## FLYWCH1, FLYWCH-type zinc finger-containing protein 1, Homo sapiens [Q4VC44]

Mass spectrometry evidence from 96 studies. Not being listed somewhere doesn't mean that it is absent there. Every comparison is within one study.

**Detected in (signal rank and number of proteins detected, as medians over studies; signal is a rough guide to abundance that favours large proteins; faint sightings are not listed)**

- H460 cells — rank 880 of 6500 (1 study)
- LPS141 cells — rank 1400 of 6600 (1 study)
- trophectoderm-like cells — rank 2000 of 8600 (1 study)
- OV81.2 cells — rank 2000 of 7200 (1 study)
- HMC3 cells — rank 2200 of 8200 (1 study)
- OV231 cells — rank 2700 of 7200 (1 study)
- SW480 cells — rank 3000 of 7800 (2 studies, 1800 to 4200)
- EA.hy926 cells — rank 3200 of 7900 (2 studies, 3000 to 3400)
- CD4+ T cells — rank 3200 of 7700 (2 studies, 1200 to 5300)
- VL-17A cells — rank 2900 of 6100 (1 study)
- NCI-H929 cells — rank 3500 of 8500 (1 study)
- QBI-293 cells — rank 3300 of 7000 (1 study)
- MD55A3 cells — rank 3600 of 7700 (1 study)
- K029A cells — rank 3400 of 6600 (1 study)
- iPSC-derived cardiomyocytes — rank 4400 of 11000 (1 study)
- Flp-In T-REx 293 cells — rank 3800 of 8300 (1 study)
- SUM159PT cells — rank 3500 of 6400 (1 study)
- MCF10A cells — rank 4000 of 7800 (2 studies, 2700 to 5200)
- HEK293 cells — rank 4100 of 8200 (10 studies, middle half 3800 to 4800)
- H441 cells — rank 3900 of 7600 (1 study)
- NCI-H660 cells — rank 4400 of 9500 (1 study)
- LP-1 cells — rank 4100 of 8100 (1 study)
- KYSE-270 cells — rank 4200 of 8300 (1 study)
- JJN-3 cells — rank 4200 of 8400 (1 study)
- HEK293T cells — rank 4100 of 7800 (11 studies, middle half 2800 to 4800)
- OVCAR-3 cells — rank 4400 of 8700 (2 studies, 3400 to 5400)
- MM.1S cells — rank 4200 of 7600 (2 studies, 3300 to 5100)
- RKO cells — rank 4200 of 7400 (1 study)
- D283 Med cells — rank 4900 of 9600 (1 study)
- OVCAR-8 cells — rank 4100 of 6600 (1 study)
- PSN1 cells — rank 4800 of 8900 (1 study)
- MDA-MB-231 cells — rank 5000 of 9500 (2 studies, 4700 to 5300)
- A549 cells — rank 4800 of 8900 (2 studies, 4800 to 4900)
- OCI-Ly1 cells — rank 4600 of 7900 (1 study)
- K562 cells — rank 4500 of 7400 (4 studies, 1400 to 4900)
- OPM-2 cells — rank 4700 of 8100 (1 study)
- MCF7 cells — rank 4800 of 8300 (5 studies, 1100 to 5900)
- DLD-1 cells — rank 5100 of 9300 (2 studies, 4500 to 5700)
- cultured cancer cells — rank 4900 of 8300 (1 study)
- KBM-7 cells — rank 4800 of 7500 (1 study)
- U2OS cells — rank 5200 of 9000 (2 studies, 4800 to 5600)
- HT-1080 cells — rank 5300 of 8900 (1 study)
- GAMG cells — rank 4800 of 7400 (1 study)
- HaCaT cells — rank 5600 of 9000 (2 studies, 5600 to 5700)
- TT cells — rank 5500 of 8100 (1 study)
- mobilized peripheral blood CD34+ cells — rank 5700 of 8300 (1 study)
- PC-3 cells — rank 6200 of 9000 (1 study)
- LNCaP cells — rank 6200 of 8800 (1 study)
- SK-MEL-28 cells — rank 6900 of 11000 (1 study)

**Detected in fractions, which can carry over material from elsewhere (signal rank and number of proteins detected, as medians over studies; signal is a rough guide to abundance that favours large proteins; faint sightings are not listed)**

- iPSC-derived cardiac fibroblast matrix, decellularized extracellular matrix — rank 1400 of 5700 (1 study)

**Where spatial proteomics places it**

- nucleus — NCI-H2009 cells, NCI-H727 cells, HEK293 cells
- nucleus, including nucleolus — NCI-H322 cells, U251 cells

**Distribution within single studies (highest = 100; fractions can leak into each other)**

- biliary tract cancer cell lines 100, thyroid cancer cells 95, central nervous system cancer cell lines 89, esophagus cancer cell lines 84, down to kidney cancer cell lines 38
- MCF7 cells 100, HCC1419 cells 97, MDA-MB-157 cells 89, T47D cells 75, down to BT-20 cells 46
- HCC1599 cells 100, BT-549 cells 68, HCC2157 cells 67, MDA-MB-453 cells 67, down to HCC1937 cells 48
- KYSE-270 cells 100, TT cells 61, SU.86.86 cells 30, COR-L24 cells 13
- fractions of neural stem cells: nucleus 100, whole 28, cytosol 27

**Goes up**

- osteogenic induction for 14 days vs growth medium (day 0), mock control cells — human ASC/TERT1 adipose-derived mesenchymal stem cells carrying an empty vector — quantified only in mock day 14 (n=3)
- covalent PIN1 inhibitor CL41 vs DMSO — cultured human cells — 1.5× (n=2)
- covalent PIN1 inhibitor CL71 vs DMSO — cultured human cells — 1.5× (n=2)
- covalent PIN1 inhibitor CL74 vs DMSO — cultured human cells — 1.4× (n=2)
- heat shock vs control — crude chromatin fraction of human HEK293 cells — 3× (n=3)
- heat shock followed by recovery vs control — crude chromatin fraction of human HEK293 cells — 2.5× (n=3)
- chronic heat stress 39 °C for 1 day vs 37 °C, wild type — human HEK293T cells — 2.3× (n=3)
- cPDS vs untreated — human HEK293T cells — 1.6× (n=5)
- hydrogen peroxide (2 h, lysed 24 h later) vs untreated — proliferative early-passage human IMR90 lung fibroblasts — 2.1× (n=3)
- 8 uM Bortezomib (4 h) vs untreated, proliferative cells — human IMR90 lung fibroblasts — 1.5× (n=4)
- 8 uM Bortezomib (4 h) vs untreated, senescent cells — human IMR90 lung fibroblasts — 1.5× (n=4)
- day 4 vs day 0 of neuronal differentiation — H9 human embryonic stem cells differentiating into induced neurons by NGN2 induction — 1.4× (n=2)
- day 6 vs day 0 of neuronal differentiation — H9 human embryonic stem cells differentiating into induced neurons by NGN2 induction — 1.4× (n=2)
- day 8 vs day 0 of neuronal differentiation — H9 human embryonic stem cells differentiating into induced neurons by NGN2 induction — 2.4× (n=2)
- day 10 vs day 0 of neuronal differentiation — H9 human embryonic stem cells differentiating into induced neurons by NGN2 induction — 2.6× (n=2)
- day 12 vs day 0 of neuronal differentiation — H9 human embryonic stem cells differentiating into induced neurons by NGN2 induction — 2.8× (n=2)
- large cell neuroendocrine carcinoma vs adenocarcinoma — early-stage non-small cell lung cancer tumours — 1.3× (n=10)
- 3 nM carfilzomib (16 h) vs DMSO — human OPM2 multiple myeloma cells — 1.6× (n=3)
- 5 uM brequinar (24 h) vs DMSO — human PaTu-8902 pancreatic cancer cells — 1.4× (n=3)
- CTCF degradation by IAA (12 h) vs untreated — human SEM B-cell acute lymphoblastic leukemia cells carrying an auxin-inducible degron on CTCF — 1.5× (n=3)
- CTCF degradation by IAA (24 h) vs untreated — human SEM B-cell acute lymphoblastic leukemia cells carrying an auxin-inducible degron on CTCF — 1.7× (n=3)
- CTCF degradation by IAA (48 h) vs untreated — human SEM B-cell acute lymphoblastic leukemia cells carrying an auxin-inducible degron on CTCF — 1.3× (n=3)
- temozolomide for 6 days vs untreated — human U251 glioblastoma cells under continuous temozolomide treatment — 4.7× (n=5)
- temozolomide for 10 days vs untreated — human U251 glioblastoma cells under continuous temozolomide treatment — 3.6× (n=5)

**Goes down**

- SDHA knockout vs control — human HEK293 cells — 1.8× (n=3)
- miR-34a vs negative control siRNA — human HEK293T cells — 1.4× (n=5)
- MG132 vs DMSO in complete medium — human HEK293T cells — 2× (n=4)
- MLN4924 vs DMSO in complete medium — human HEK293T cells — 1.6× (n=4)
- MG132 vs DMSO in cysteine-free medium — human HEK293T cells — 1.6× (n=4)
- CD44 siRNA knockdown vs control — human Hs578T breast cancer cells — 1.3× (n=3)
- chronic BRAF-inhibitor resistant vs parental, both DMSO-treated — human K029A melanoma cells — 2× (n=3)
- tamoxifen-resistant (TAMR) vs parental, both serum-starved and unstimulated — human MCF7 breast cancer cells — 1.8× (n=3)
- vvDD-IL2 vaccinia virus infection vs mock — human PANC-1 pancreatic carcinoma cells — 1.4× (n=4)
- 5 uM brequinar (7 days) vs DMSO — human PaTu-8902 pancreatic cancer cells — 1.6× (n=3)

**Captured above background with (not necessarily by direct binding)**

- H3K9me3-targeted ProtA-Turbo vs IgG-targeted control — streptavidin pull-downs after antibody-targeted ProtA-Turbo biotinylation in human MCF7 cells — quantified only in H3K9me3 targeted (n=3)
- TRIM24 pull-down vs IgG — RIME pull-downs from human MCF-7 cells — quantified only in MCF-7 TRIM24 (n=4)
- EZH2 ProtA-TurboID vs IgG control, after DMSO — human NCI-H69 small cell lung cancer cells — 2.2× (n=3)
- 5' cap ssRNA vs 5' hydroxyl ssRNA — nucleic acid affinity pull-downs from lysates of human THP-1 cells — 2.2× (n=3)

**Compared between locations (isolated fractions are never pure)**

- nucleus vs cytosol, resting cells — Homo sapiens CD4+ T cells — 12× higher (n=3)
- nucleus vs whole cell input — human neural stem cells — 3.6× higher (n=4)
- nucleus vs cytosol — human neural stem cells — 3.7× higher (n=4)

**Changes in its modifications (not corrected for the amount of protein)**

- K442 acetylation (Q4VC44): MS-275 (3 µM, 24 h) vs untreated — human HAP1 cells — 1.4× higher (n=3)
- S192 phosphorylation (Q4VC44): 10% serum (10 min) vs untreated — human cardiac myocytes (HCM) in culture — 2× higher (n=4)
- S21 phosphorylation (Q4VC44): vvDD-IL2 vaccinia virus infection vs mock — human PANC-1 pancreatic carcinoma cells — 1.4× lower (n=4)
- S261 phosphorylation (Q4VC44): vvDD-IL2 vaccinia virus infection vs mock — human PANC-1 pancreatic carcinoma cells — 2× lower (n=4)
- S503 phosphorylation (Q4VC44): 10% serum (10 min) vs untreated — human BT-474 cells — 3.9× lower (n=4)
- S503 phosphorylation (Q4VC44): 10% serum (10 min) vs untreated — human ML-1 cells — 6.5× lower (n=4)
- S503 phosphorylation (Q4VC44): cisplatin for 24 h vs untreated, V5-CT45 cells — human OVCAR5 ovarian cancer cells — quantified only in CT45 cisplatin 24h (n=4)
- S503 phosphorylation (Q4VC44): vvDD-IL2 vaccinia virus infection vs mock — human PANC-1 pancreatic carcinoma cells — 2.2× lower (n=4)
- S696 phosphorylation (Q4VC44): 10% serum (10 min) vs untreated — human HepG2 cells — 2.5× lower (n=4)
- S699 phosphorylation (Q4VC44): DYRK1B-SFB overexpression (doxycycline, 36 h) vs DYRK1B control line — human RPE1 epithelial cells — 1.4× lower (n=2)
- S715 phosphorylation (Q4VC44): HBSS starvation (1 h) vs fed DMEM — human A549 cells — 3× higher (n=6)